**Amuc_0847 Metal dependent phosphohydrolase, Akkermansia muciniphila**

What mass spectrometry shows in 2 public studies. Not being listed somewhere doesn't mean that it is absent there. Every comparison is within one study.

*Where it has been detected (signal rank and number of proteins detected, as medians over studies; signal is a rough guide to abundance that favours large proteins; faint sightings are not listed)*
- cultured cells; rank 700 of 1500 (1 study)

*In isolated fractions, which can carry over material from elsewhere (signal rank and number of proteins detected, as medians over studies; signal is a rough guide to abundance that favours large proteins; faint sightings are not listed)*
- cultured cells, EV-free supernatant; rank 130 of 1000 (1 study)

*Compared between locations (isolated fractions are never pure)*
- extracellular vesicles vs EV-free supernatant — secreted fractions of Akkermansia muciniphila culture medium — 8.2x lower (n=3)